Ferredoxin (CD630_02950) in Clostridioides difficile [Q18D37]

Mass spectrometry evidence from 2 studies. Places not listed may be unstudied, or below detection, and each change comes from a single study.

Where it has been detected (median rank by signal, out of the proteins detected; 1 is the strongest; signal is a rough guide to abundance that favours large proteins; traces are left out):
- cultured cells (Clostridioides difficile with Agathobacter rectalis)	no. 660 of 1700 (1 study)
- cultured cells	no. 890 of 1700 (2 studies, 790 to 990)

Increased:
- Clostridioides difficile 630 grown anaerobically in mGAM medium | co-culture with Agathobacter rectalis vs mono-culture | 1.8x (n=4)